**Tb927.9.2470 – nucleolar protein in Trypanosoma brucei**

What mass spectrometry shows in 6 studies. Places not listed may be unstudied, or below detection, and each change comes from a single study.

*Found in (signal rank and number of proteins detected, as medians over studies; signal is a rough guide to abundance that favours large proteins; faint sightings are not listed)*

- bloodstream form — no. 50 of 3900 (1 study)
- cultured cells — no. 110 of 3700 (4 studies, 47 to 200)

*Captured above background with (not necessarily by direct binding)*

- TbVPS23 pull-down vs untagged control pull-down [anti-GFP pull-downs from cryomilled Trypanosoma brucei cells]: 2.1x (n=2)